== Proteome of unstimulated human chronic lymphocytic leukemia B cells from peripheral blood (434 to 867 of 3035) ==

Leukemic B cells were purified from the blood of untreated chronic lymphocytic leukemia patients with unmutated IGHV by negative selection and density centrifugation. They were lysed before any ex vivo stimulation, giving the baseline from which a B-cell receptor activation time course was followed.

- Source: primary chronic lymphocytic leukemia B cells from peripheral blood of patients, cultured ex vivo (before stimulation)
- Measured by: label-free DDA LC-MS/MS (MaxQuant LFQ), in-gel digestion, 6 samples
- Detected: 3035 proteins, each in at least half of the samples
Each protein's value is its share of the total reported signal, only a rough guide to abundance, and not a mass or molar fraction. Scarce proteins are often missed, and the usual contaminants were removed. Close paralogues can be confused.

- PCK2, Phosphoenolpyruvate carboxykinase [GTP], mitochondrial  0.042%
- TOP2B, DNA topoisomerase 2-beta  0.042%
- PSPC1, Paraspeckle component 1  0.042%
- DLST, Dihydrolipoyllysine-residue succinyltransferase component of 2-oxoglutarate dehydrogenase complex, mitochondrial  0.042%
- THRAP3, Thyroid hormone receptor-associated protein 3  0.041%
- B2M, Beta-2-microglobulin  0.041%
- PDLIM1, PDZ and LIM domain protein 1  0.041%
- DNPEP, Aspartyl aminopeptidase  0.041%
- RPS15A, Small ribosomal subunit protein uS8  0.041%
- SSBP1, Single-stranded DNA-binding protein, mitochondrial  0.041%
- ACIN1, Apoptotic chromatin condensation inducer in the nucleus  0.041%
- ANXA7, Annexin A7  0.04%
- LONP1, Lon protease homolog, mitochondrial  0.04%
- SERBP1, SERPINE1 mRNA-binding protein 1  0.04%
- DDX3X, ATP-dependent RNA helicase DDX3X  0.04%
- UBA6, Ubiquitin-like modifier-activating enzyme 6  0.04%
- CYC1, Cytochrome c1, heme protein, mitochondrial  0.04%
- SRSF7, Serine/arginine-rich splicing factor 7  0.04%
- RPA2, Replication protein A 32 kDa subunit  0.04%
- RAB11B, Ras-related protein Rab-11B  0.04%
- ATP2A3, Sarcoplasmic/endoplasmic reticulum calcium ATPase 3  0.04%
- UBA2, SUMO-activating enzyme subunit 2  0.04%
- PDHA1, Pyruvate dehydrogenase E1 component subunit alpha, somatic form, mitochondrial  0.039%
- ARHGAP1, Rho GTPase-activating protein 1  0.039%
- KARS1, Lysine--tRNA ligase  0.039%
- MYL6, Myosin light polypeptide 6  0.039%
- STAT1, Signal transducer and activator of transcription 1-alpha/beta  0.039%
- UGGT1, UDP-glucose:glycoprotein glucosyltransferase 1  0.039%
- GCN1, Stalled ribosome sensor GCN1  0.039%
- CPAP, Centrosomal P4.1-associated protein  0.039%
- PSMB2, Proteasome subunit beta type-2  0.039%
- CORO1C, Coronin-1C  0.039%
- IGKC, Immunoglobulin kappa constant  0.039%
- ME2, NAD-dependent malic enzyme, mitochondrial  0.039%
- SNRPN/SNRPB, Small nuclear ribonucleoprotein-associated protein N  0.039%
- MTPN, Myotrophin  0.039%
- GTF2I, General transcription factor II-I  0.038%
- RPS19, Small ribosomal subunit protein eS19  0.038%
- SEPTIN1, Septin-1  0.038%
- SRSF6, Serine/arginine-rich splicing factor 6  0.038%
- ST13/ST13P5/ST13P4, Hsc70-interacting protein  0.038%
- H2AZ2/H2AZ1, Histone H2A.V  0.038%
- MYO1G, Unconventional myosin-Ig  0.038%
- SAFB, Scaffold attachment factor B1  0.038%
- FLNB, Filamin-B  0.038%
- SUB1, Activated RNA polymerase II transcriptional coactivator p15  0.038%
- EIF2S3/EIF2S3B, Eukaryotic translation initiation factor 2 subunit 3  0.038%
- PSMA5, Proteasome subunit alpha type-5  0.038%
- PYGB, Glycogen phosphorylase, brain form  0.038%
- SNX5, Sorting nexin-5  0.038%
- PPA2, Inorganic pyrophosphatase 2, mitochondrial  0.038%
- IVD, Isovaleryl-CoA dehydrogenase, mitochondrial  0.037%
- CPNE1, Copine-1  0.037%
- NUP210, Nuclear pore membrane glycoprotein 210  0.037%
- TARS1, Threonine--tRNA ligase 1, cytoplasmic  0.037%
- EIF3C/EIF3CL, Eukaryotic translation initiation factor 3 subunit C  0.037%
- BTK, Tyrosine-protein kinase BTK  0.037%
- LGALS9, Galectin-9  0.037%
- PSMD1, 26S proteasome non-ATPase regulatory subunit 1  0.037%
- OXCT1, Succinyl-CoA:3-ketoacid coenzyme A transferase 1, mitochondrial  0.037%
- PNP, Purine nucleoside phosphorylase  0.037%
- EIF3F, Eukaryotic translation initiation factor 3 subunit F  0.036%
- ARHGEF1, Rho guanine nucleotide exchange factor 1  0.036%
- RAB8A, Ras-related protein Rab-8A  0.036%
- DLD, Dihydrolipoyl dehydrogenase, mitochondrial  0.036%
- LGALS1, Galectin-1  0.036%
- TNFAIP8, Tumor necrosis factor alpha-induced protein 8  0.036%
- SMARCA5, SWI/SNF-related matrix-associated actin-dependent regulator of chromatin subfamily A member 5  0.036%
- COPB2, Coatomer subunit beta'  0.036%
- PSMD5, 26S proteasome non-ATPase regulatory subunit 5  0.036%
- SUMO2, Small ubiquitin-related modifier 2  0.036%
- SSRP1, FACT complex subunit SSRP1  0.036%
- CANX, Calnexin  0.036%
- CTBP1, C-terminal-binding protein 1  0.036%
- RO60, RNA-binding protein RO60  0.036%
- SAMHD1, Deoxynucleoside triphosphate triphosphohydrolase SAMHD1  0.035%
- LAP3, Cytosol aminopeptidase  0.035%
- UFL1, E3 UFM1-protein ligase 1  0.035%
- MAPRE1, Microtubule-associated protein RP/EB family member 1  0.035%
- FUS, RNA-binding protein FUS  0.035%
- MTCH2, Mitochondrial carrier homolog 2  0.035%
- SAE1, SUMO-activating enzyme subunit 1  0.035%
- SNRPA1, U2 small nuclear ribonucleoprotein A'  0.035%
- DDOST, Dolichyl-diphosphooligosaccharide--protein glycosyltransferase 48 kDa subunit  0.034%
- AKR7A2, Aflatoxin B1 aldehyde reductase member 2  0.034%
- VCL, Vinculin  0.034%
- SF3B2, Splicing factor 3B subunit 2  0.034%
- MT-CO2, Cytochrome c oxidase subunit 2  0.034%
- YARS1, Tyrosine--tRNA ligase, cytoplasmic  0.034%
- CYCS, Cytochrome c  0.033%
- HYOU1, Hypoxia up-regulated protein 1  0.033%
- RUVBL2, RuvB-like 2  0.033%
- PRPF8, Pre-mRNA-processing-splicing factor 8  0.033%
- PTPN1, Tyrosine-protein phosphatase non-receptor type 1  0.033%
- DOCK2, Dedicator of cytokinesis protein 2  0.033%
- NOP56, Nucleolar protein 56  0.033%
- UBE2L3, Ubiquitin-conjugating enzyme E2 L3  0.033%
- PLEKHA2, Pleckstrin homology domain-containing family A member 2  0.033%
- IPO5, Importin-5  0.033%
- ABHD10, Palmitoyl-protein thioesterase ABHD10, mitochondrial  0.033%
- PDHB, Pyruvate dehydrogenase E1 component subunit beta, mitochondrial  0.032%
- DEK, Protein DEK  0.032%
- SLC25A12, Electrogenic aspartate/glutamate antiporter SLC25A12, mitochondrial  0.032%
- NIT2, Omega-amidase NIT2  0.032%
- RHOG, Rho-related GTP-binding protein RhoG  0.032%
- PLIN3, Perilipin-3  0.032%
- DDT/DDTL, D-dopachrome decarboxylase  0.032%
- ATP6V1A, V-type proton ATPase catalytic subunit A  0.032%
- AARS1, Alanine--tRNA ligase, cytoplasmic  0.032%
- RAVER1, Ribonucleoprotein PTB-binding 1  0.032%
- TNPO1, Transportin-1  0.032%
- FLOT2, Flotillin-2  0.032%
- CPNE3, Copine-3  0.031%
- ATP5MG, ATP synthase F(0) complex subunit g, mitochondrial  0.031%
- ANKRD44, Serine/threonine-protein phosphatase 6 regulatory ankyrin repeat subunit B  0.031%
- VAT1, Synaptic vesicle membrane protein VAT-1 homolog  0.031%
- ANP32B, Acidic leucine-rich nuclear phosphoprotein 32 family member B  0.031%
- AIP, AH receptor-interacting protein  0.031%
- ALDH16A1, Aldehyde dehydrogenase family 16 member A1  0.031%
- ECI1, Enoyl-CoA delta isomerase 1, mitochondrial  0.031%
- PSMC2, 26S proteasome regulatory subunit 7  0.031%
- UPF1, Regulator of nonsense transcripts 1  0.031%
- HDGF, Hepatoma-derived growth factor  0.031%
- LRRC47, Leucine-rich repeat-containing protein 47  0.031%
- NASP, Nuclear autoantigenic sperm protein  0.03%
- SUCLG1, Succinate--CoA ligase [ADP/GDP-forming] subunit alpha, mitochondrial  0.03%
- NSFL1C, NSFL1 cofactor p47  0.03%
- PTGES3, Prostaglandin E synthase 3  0.03%
- PTBP3, Polypyrimidine tract-binding protein 3  0.03%
- KHDRBS1, KH domain-containing, RNA-binding, signal transduction-associated protein 1  0.03%
- OPA1, Dynamin-like GTPase OPA1, mitochondrial  0.03%
- SNRPD3, Small nuclear ribonucleoprotein Sm D3  0.03%
- UBE2V1, Ubiquitin-conjugating enzyme E2 variant 1  0.03%
- PSMD3, 26S proteasome non-ATPase regulatory subunit 3  0.03%
- SLC25A24, Mitochondrial adenyl nucleotide antiporter SLC25A24  0.03%
- LMNA, Prelamin-A/C  0.03%
- NCF1/NCF1B/NCF1C, Neutrophil cytosol factor 1  0.03%
- DNAJC8, DnaJ homolog subfamily C member 8  0.03%
- HLA-DQB1, HLA class II histocompatibility antigen, DQ beta 1 chain  0.029%
- IDH3A, Isocitrate dehydrogenase [NAD] subunit alpha, mitochondrial  0.029%
- TMEM43, Transmembrane protein 43  0.029%
- LUC7L2/FMC1, Putative RNA-binding protein Luc7-like 2  0.029%
- HARS1, Histidine--tRNA ligase, cytoplasmic  0.029%
- ELMO1, Engulfment and cell motility protein 1  0.029%
- POLR2B, DNA-directed RNA polymerase II subunit RPB2  0.029%
- SF3A3, Splicing factor 3A subunit 3  0.029%
- RPRD1B, Regulation of nuclear pre-mRNA domain-containing protein 1B  0.029%
- BUB3, Mitotic checkpoint protein BUB3  0.029%
- CUL4B, Cullin-4B  0.029%
- SH3BGRL, Adapter SH3BGRL  0.029%
- STRBP, Spermatid perinuclear RNA-binding protein  0.029%
- DNM1L, Dynamin-1-like protein  0.029%
- NAMPT, Nicotinamide phosphoribosyltransferase  0.029%
- SUN2, SUN domain-containing protein 2  0.029%
- PSMB3, Proteasome subunit beta type-3  0.028%
- EIF3E, Eukaryotic translation initiation factor 3 subunit E  0.028%
- FKBP4, Peptidyl-prolyl cis-trans isomerase FKBP4  0.028%
- PAICS, Bifunctional phosphoribosylaminoimidazole carboxylase/phosphoribosylaminoimidazole succinocarboxamide synthetase  0.028%
- GARS1, Glycine--tRNA ligase  0.028%
- NCKAP1L, Nck-associated protein 1-like  0.028%
- RPS16, Small ribosomal subunit protein uS9  0.028%
- SH3GLB2, Endophilin-B2  0.028%
- ARCN1, Coatomer subunit delta  0.028%
- PSMB10, Proteasome subunit beta type-10  0.028%
- PUF60, Poly(U)-binding-splicing factor PUF60  0.028%
- VPS4B, Vacuolar protein sorting-associated protein 4B  0.027%
- ACADVL, Very long-chain specific acyl-CoA dehydrogenase, mitochondrial  0.027%
- PAFAH1B1, Platelet-activating factor acetylhydrolase IB subunit beta  0.027%
- HNRNPAB, Heterogeneous nuclear ribonucleoprotein A/B  0.027%
- USO1, General vesicular transport factor p115  0.027%
- LYPLA1, Acyl-protein thioesterase 1  0.027%
- UQCRFS1/UQCRFS1P1, Cytochrome b-c1 complex subunit Rieske, mitochondrial  0.027%
- RAD50, DNA repair protein RAD50  0.027%
- FMNL1, Formin-like protein 1  0.027%
- ADD1, Alpha-adducin  0.027%
- PSMD7, 26S proteasome non-ATPase regulatory subunit 7  0.027%
- RPL30, Large ribosomal subunit protein eL30  0.027%
- CPSF6, Cleavage and polyadenylation specificity factor subunit 6  0.027%
- CBX3, Chromobox protein homolog 3  0.027%
- STAT6, Signal transducer and activator of transcription 6  0.027%
- ARPC5, Actin-related protein 2/3 complex subunit 5  0.026%
- CNN2, Calponin-2  0.026%
- SUPT16H, FACT complex subunit SPT16  0.026%
- ATP1A1, Sodium/potassium-transporting ATPase subunit alpha-1  0.026%
- SNRPA, U1 small nuclear ribonucleoprotein A  0.026%
- GMFG, Glia maturation factor gamma  0.026%
- PSMC5, 26S proteasome regulatory subunit 8  0.026%
- TPM4, Tropomyosin alpha-4 chain  0.026%
- CORO1B, Coronin-1B  0.026%
- ACAT2, Acetyl-CoA acetyltransferase, cytosolic  0.026%
- NIPSNAP1, Protein NipSnap homolog 1  0.026%
- CAPZA2, F-actin-capping protein subunit alpha-2  0.026%
- RPL10A, Large ribosomal subunit protein uL1  0.026%
- AK1, Adenylate kinase isoenzyme 1  0.026%
- RCC1, Regulator of chromosome condensation  0.026%
- PDS5A, Sister chromatid cohesion protein PDS5 homolog A  0.026%
- SUPT5H, Transcription elongation factor SPT5  0.026%
- MOGS, Mannosyl-oligosaccharide glucosidase  0.025%
- PSMC1, 26S proteasome regulatory subunit 4  0.025%
- FEN1, Flap endonuclease 1  0.025%
- HMGB2, High mobility group protein B2  0.025%
- SNRNP40, U5 small nuclear ribonucleoprotein 40 kDa protein  0.025%
- DIAPH1, Protein diaphanous homolog 1  0.025%
- SLC25A11, Mitochondrial 2-oxoglutarate/malate carrier protein  0.025%
- ALDOC, Fructose-bisphosphate aldolase C  0.025%
- RANGAP1, Ran GTPase-activating protein 1  0.025%
- SNRNP70, U1 small nuclear ribonucleoprotein 70 kDa  0.025%
- NUDT5, ADP-sugar pyrophosphatase  0.025%
- HINT1, Adenosine 5'-monophosphoramidase HINT1  0.025%
- SARNP, SAP domain-containing ribonucleoprotein  0.025%
- RAB5C, Ras-related protein Rab-5C  0.025%
- GFUS, GDP-L-fucose synthase  0.025%
- SNX18, Sorting nexin-18  0.025%
- ENO2, Gamma-enolase  0.024%
- PRKCSH, Glucosidase 2 subunit beta  0.024%
- TCEA1, Transcription elongation factor A protein 1  0.024%
- IARS1, Isoleucine--tRNA ligase, cytoplasmic  0.024%
- HLA-B, HLA class I histocompatibility antigen, B alpha chain  0.024%
- SRP14, Signal recognition particle 14 kDa protein  0.024%
- SFXN1, Sideroflexin-1  0.024%
- RBM25, RNA-binding protein 25  0.024%
- FAM120A, Constitutive coactivator of PPAR-gamma-like protein 1  0.024%
- ACTR1B, Beta-centractin  0.024%
- YWHAH, 14-3-3 protein eta  0.024%
- AP1G1, AP-1 complex subunit gamma-1  0.024%
- CAPNS1, Calpain small subunit 1  0.024%
- CSNK2A1/CSNK2A3, Casein kinase II subunit alpha  0.023%
- IKZF3, Zinc finger protein Aiolos  0.023%
- RARS1, Arginine--tRNA ligase, cytoplasmic  0.023%
- RIPOR2, Rho family-interacting cell polarization regulator 2  0.023%
- ACSF3, Malonate--CoA ligase ACSF3, mitochondrial  0.023%
- FLOT1, Flotillin-1  0.023%
- ANXA4, Annexin A4  0.023%
- MTREX, Exosome RNA helicase MTR4  0.023%
- RBBP7, Histone-binding protein RBBP7  0.023%
- CBR1, Carbonyl reductase [NADPH] 1  0.023%
- RCSD1, CapZ-interacting protein  0.023%
- AP1M1, AP-1 complex subunit mu-1  0.023%
- NAP1L4, Nucleosome assembly protein 1-like 4  0.023%
- SLC25A5, ADP/ATP translocase 2  0.023%
- SNRPD2, Small nuclear ribonucleoprotein Sm D2  0.023%
- EWSR1, RNA-binding protein EWS  0.023%
- EIF3I, Eukaryotic translation initiation factor 3 subunit I  0.023%
- NFKB1, Nuclear factor NF-kappa-B p105 subunit  0.023%
- STK24, Serine/threonine-protein kinase 24  0.023%
- RBM39, RNA-binding protein 39  0.023%
- PTPA, Serine/threonine-protein phosphatase 2A activator  0.023%
- PFAS, Phosphoribosylformylglycinamidine synthase  0.023%
- IMPA1, Inositol monophosphatase 1  0.023%
- GOT1, Aspartate aminotransferase, cytoplasmic  0.022%
- CYB5R3, NADH-cytochrome b5 reductase 3  0.022%
- NUP155, Nuclear pore complex protein Nup155  0.022%
- TMEM109, Voltage-gated monoatomic cation channel TMEM109  0.022%
- C1QBP, Complement component 1 Q subcomponent-binding protein, mitochondrial  0.022%
- TOR1AIP1, Torsin-1A-interacting protein 1  0.022%
- MACROH2A1, Core histone macro-H2A.1  0.022%
- MCCC2, Methylcrotonoyl-CoA carboxylase beta chain, mitochondrial  0.022%
- HSPH1, Heat shock protein 105 kDa  0.022%
- RAB14, Ras-related protein Rab-14  0.022%
- MARS1, Methionine--tRNA ligase, cytoplasmic  0.022%
- DNAH7, Dynein axonemal heavy chain 7  0.022%
- PABPN1/BCL2L2, Polyadenylate-binding protein 2  0.022%
- OAS2, 2'-5'-oligoadenylate synthase 2  0.022%
- ARHGEF2, Rho guanine nucleotide exchange factor 2  0.022%
- SEC24C, Protein transport protein Sec24C  0.022%
- DNAJA2, DnaJ homolog subfamily A member 2  0.022%
- EIF4H, Eukaryotic translation initiation factor 4H  0.022%
- ALDH6A1, Methylmalonate-semialdehyde/malonate-semialdehyde dehydrogenase [acylating], mitochondrial  0.022%
- DOCK10, Dedicator of cytokinesis protein 10  0.022%
- UBA3, NEDD8-activating enzyme E1 catalytic subunit  0.022%
- RPS4X, Small ribosomal subunit protein eS4, X isoform  0.022%
- COX4I1, Cytochrome c oxidase subunit 4 isoform 1, mitochondrial  0.022%
- PSMD6, 26S proteasome non-ATPase regulatory subunit 6  0.022%
- PPP1R7, Protein phosphatase 1 regulatory subunit 7  0.021%
- HLA-DOB, HLA class II histocompatibility antigen, DO beta chain  0.021%
- NDUFS3, NADH dehydrogenase [ubiquinone] iron-sulfur protein 3, mitochondrial  0.021%
- UBE2D2/UBE2D3, Ubiquitin-conjugating enzyme E2 D2  0.021%
- CLIC4, Chloride intracellular channel protein 4  0.021%
- PSMD12, 26S proteasome non-ATPase regulatory subunit 12  0.021%
- SRSF2, Serine/arginine-rich splicing factor 2  0.021%
- TTN, Titin  0.021%
- RAB3GAP2, Rab3 GTPase-activating protein non-catalytic subunit  0.021%
- EIF6, Eukaryotic translation initiation factor 6  0.021%
- WAS, Actin nucleation-promoting factor WAS  0.021%
- RAD23B, UV excision repair protein RAD23 homolog B  0.021%
- EIF2S1, Eukaryotic translation initiation factor 2 subunit 1  0.021%
- RPS6KA3, Ribosomal protein S6 kinase alpha-3  0.021%
- CELF2, CUGBP Elav-like family member 2  0.021%
- ATP5PD, ATP synthase peripheral stalk subunit d, mitochondrial  0.021%
- SUCLA2, Succinate--CoA ligase [ADP-forming] subunit beta, mitochondrial  0.021%
- NDUFS2, NADH dehydrogenase [ubiquinone] iron-sulfur protein 2, mitochondrial  0.021%
- HLA-DPB1, HLA class II histocompatibility antigen, DP beta 1 chain  0.021%
- OLA1, Obg-like ATPase 1  0.021%
- CD44, CD44 antigen  0.021%
- APEH, Acylamino-acid-releasing enzyme  0.021%
- IDH1, Isocitrate dehydrogenase [NADP] cytoplasmic  0.021%
- QARS1, Glutamine--tRNA ligase  0.021%
- TCERG1, Transcription elongation regulator 1  0.021%
- DCXR, L-xylulose reductase  0.021%
- CENPF, Centromere protein F  0.021%
- PYCARD, Apoptosis-associated speck-like protein containing a CARD  0.021%
- FKBP3, Peptidyl-prolyl cis-trans isomerase FKBP3  0.021%
- PCMT1, Protein-L-isoaspartate(D-aspartate) O-methyltransferase  0.021%
- GLYR1, Cytokine-like nuclear factor N-PAC  0.021%
- RPLP1, Large ribosomal subunit protein P1  0.021%
- CDC37, Hsp90 co-chaperone Cdc37  0.021%
- NDUFA10, NADH dehydrogenase [ubiquinone] 1 alpha subcomplex subunit 10, mitochondrial  0.021%
- PRPSAP2, Phosphoribosyl pyrophosphate synthase-associated protein 2  0.02%
- GSPT1/GSPT2, Eukaryotic peptide chain release factor GTP-binding subunit ERF3A  0.02%
- SMAP2, Stromal membrane-associated protein 2  0.02%
- ATP5ME, ATP synthase F(0) complex subunit e, mitochondrial  0.02%
- BCLAF1, Bcl-2-associated transcription factor 1  0.02%
- DAZAP1, DAZ-associated protein 1  0.02%
- MAT2B, Methionine adenosyltransferase 2 subunit beta  0.02%
- ARPC5L, Actin-related protein 2/3 complex subunit 5-like protein  0.02%
- SNX6, Sorting nexin-6  0.02%
- ATP6V1B2, V-type proton ATPase subunit B, brain isoform  0.02%
- DDX46, Probable ATP-dependent RNA helicase DDX46  0.02%
- CHCHD3, MICOS complex subunit MIC19  0.02%
- EIF3H, Eukaryotic translation initiation factor 3 subunit H  0.02%
- SRSF10, Serine/arginine-rich splicing factor 10  0.02%
- VAV2, Guanine nucleotide exchange factor VAV2  0.02%
- PSMB9, Proteasome subunit beta type-9  0.02%
- SMU1, WD40 repeat-containing protein SMU1  0.02%
- DCTN1, Dynactin subunit 1  0.02%
- PMPCA, Mitochondrial-processing peptidase subunit alpha  0.02%
- COPS4, COP9 signalosome complex subunit 4  0.02%
- USP14, Ubiquitin carboxyl-terminal hydrolase 14  0.02%
- ABI1, Abl interactor 1  0.02%
- FTL, Ferritin light chain  0.02%
- SCFD1, Sec1 family domain-containing protein 1  0.02%
- CALM1, Calmodulin  0.02%
- CTSH, Pro-cathepsin H  0.02%
- PSMC3, 26S proteasome regulatory subunit 6A  0.02%
- ARHGAP4, Rho GTPase-activating protein 4  0.02%
- CAD, Multifunctional protein CAD  0.02%
- HDHD2, Haloacid dehalogenase-like hydrolase domain-containing protein 2  0.02%
- SERPINB6, Serpin B6  0.019%
- ATAD3A, ATPase family AAA domain-containing protein 3A  0.019%
- AP2A1, AP-2 complex subunit alpha-1  0.019%
- MTAP, S-methyl-5'-thioadenosine phosphorylase  0.019%
- CUL3, Cullin-3  0.019%
- MAP2K2, Dual specificity mitogen-activated protein kinase kinase 2  0.019%
- MAT2A, S-adenosylmethionine synthase isoform type-2  0.019%
- GCLC, Glutamate--cysteine ligase catalytic subunit  0.019%
- RPLP2, Large ribosomal subunit protein P2  0.019%
- NSUN2, RNA cytosine C(5)-methyltransferase NSUN2  0.019%
- PSMC6, 26S proteasome regulatory subunit 10B  0.019%
- DNPH1, 5-hydroxymethyl-dUMP N-hydrolase  0.019%
- PRPF31, U4/U6 small nuclear ribonucleoprotein Prp31  0.019%
- IAH1, Isoamyl acetate-hydrolyzing esterase 1 homolog  0.019%
- PSMD8, 26S proteasome non-ATPase regulatory subunit 8  0.019%
- EDC3, Enhancer of mRNA-decapping protein 3  0.019%
- ZNF207, BUB3-interacting and GLEBS motif-containing protein ZNF207  0.019%
- HDAC1, Histone deacetylase 1  0.019%
- DOCK8, Dedicator of cytokinesis protein 8  0.019%
- TRAF3IP3, TRAF3-interacting JNK-activating modulator  0.019%
- DDX42, ATP-dependent RNA helicase DDX42  0.019%
- GPD2, Glycerol-3-phosphate dehydrogenase, mitochondrial  0.018%
- DERA, Deoxyribose-phosphate aldolase  0.018%
- HNRNPDL, Heterogeneous nuclear ribonucleoprotein D-like  0.018%
- NARS1, Asparagine--tRNA ligase, cytoplasmic  0.018%
- TBL1XR1, F-box-like/WD repeat-containing protein TBL1XR1  0.018%
- PPP1R12A, Protein phosphatase 1 regulatory subunit 12A  0.018%
- PPP6R1, Serine/threonine-protein phosphatase 6 regulatory subunit 1  0.018%
- EEF1B2, Elongation factor 1-beta  0.018%
- TAPBP, Tapasin  0.018%
- ABCE1, ATP-binding cassette sub-family E member 1  0.018%
- XRN2, 5'-3' exoribonuclease 2  0.018%
- ALOX5AP, Arachidonate 5-lipoxygenase-activating protein  0.018%
- RAB6A, Ras-related protein Rab-6A  0.018%
- COPS2, COP9 signalosome complex subunit 2  0.018%
- EIF3D, Eukaryotic translation initiation factor 3 subunit D  0.018%
- RPS14, Small ribosomal subunit protein uS11  0.018%
- XPO7, Exportin-7  0.018%
- IST1, IST1 homolog  0.018%
- CRLF3, Cytokine receptor-like factor 3  0.018%
- PPP2CA, Serine/threonine-protein phosphatase 2A catalytic subunit alpha isoform  0.018%
- UBTF, Nucleolar transcription factor 1  0.018%
- PRKAR2A, cAMP-dependent protein kinase type II-alpha regulatory subunit  0.018%
- SYMPK, Symplekin  0.018%
- NCBP1, Nuclear cap-binding protein subunit 1  0.018%
- AK3, GTP:AMP phosphotransferase AK3, mitochondrial  0.018%
- SH3BP1, SH3 domain-binding protein 1  0.018%
- CCAR1, Cell division cycle and apoptosis regulator protein 1  0.018%
- PRPF6, Pre-mRNA-processing factor 6  0.018%
- LSM2, U6 snRNA-associated Sm-like protein LSm2  0.018%
- LHPP, Phospholysine phosphohistidine inorganic pyrophosphate phosphatase  0.018%
- ACTR1A, Alpha-centractin  0.018%
- MX1, Interferon-induced GTP-binding protein Mx1  0.018%
- PRKDC, DNA-dependent protein kinase catalytic subunit  0.018%
- PDCD10, Programmed cell death protein 10  0.018%
- SRSF9, Serine/arginine-rich splicing factor 9  0.017%
- TOMM70, Mitochondrial import receptor subunit TOM70  0.017%
- NEK9, Serine/threonine-protein kinase Nek9  0.017%
- SRI, Sorcin  0.017%
- HLA-DPA1, HLA class II histocompatibility antigen, DP alpha 1 chain  0.017%
- HMGCL, Hydroxymethylglutaryl-CoA lyase, mitochondrial  0.017%
- MCM3, DNA replication licensing factor MCM3  0.017%
- PEPD, Xaa-Pro dipeptidase  0.017%
- NUP93, Nuclear pore complex protein Nup93  0.017%
- EIF3M, Eukaryotic translation initiation factor 3 subunit M  0.017%
- LAMP1, Lysosome-associated membrane glycoprotein 1  0.017%
- U2AF1, Splicing factor U2AF 35 kDa subunit  0.017%
- PREP, Prolyl endopeptidase  0.017%
- DCTN2, Dynactin subunit 2  0.017%
- PSMB4, Proteasome subunit beta type-4  0.017%
- NIPSNAP2, Protein NipSnap homolog 2  0.017%
- UBLCP1, Ubiquitin-like domain-containing CTD phosphatase 1  0.017%
- APOBEC3C, DNA dC->dU-editing enzyme APOBEC-3C  0.017%
- DYNC1LI1, Cytoplasmic dynein 1 light intermediate chain 1  0.017%
- HSP90AB2P, Putative heat shock protein HSP 90-beta 2  0.017%
- RBM12, RNA-binding protein 12  0.017%
- CD2AP, CD2-associated protein  0.017%
- NAXE, NAD(P)H-hydrate epimerase  0.017%
- ACTL6A, Actin-like protein 6A  0.017%
- SRP68, Signal recognition particle subunit SRP68  0.017%
- RPS3A, Small ribosomal subunit protein eS1  0.017%
- DARS2, Aspartate--tRNA ligase, mitochondrial  0.017%
- LARS1, Leucine--tRNA ligase, cytoplasmic  0.017%
- CRKL, Crk-like protein  0.017%
- MAP2K1, Dual specificity mitogen-activated protein kinase kinase 1  0.017%
- STAT3, Signal transducer and activator of transcription 3  0.017%
- STAT5A, Signal transducer and activator of transcription 5A  0.017%
- BROX, BRO1 domain-containing protein BROX  0.017%
- RPL9, Large ribosomal subunit protein uL6  0.017%
- VAPA, Vesicle-associated membrane protein-associated protein A  0.017%
- DYNLL2, Dynein light chain 2, cytoplasmic  0.017%
- EIF4G2, Eukaryotic translation initiation factor 4 gamma 2  0.017%
- NUP98, Nuclear pore complex protein Nup98-Nup96  0.016%
- U2SURP, U2 snRNP-associated SURP motif-containing protein  0.016%
- CPSF7, Cleavage and polyadenylation specificity factor subunit 7  0.016%
- GDI1, Rab GDP dissociation inhibitor alpha  0.016%
- VASP, Vasodilator-stimulated phosphoprotein  0.016%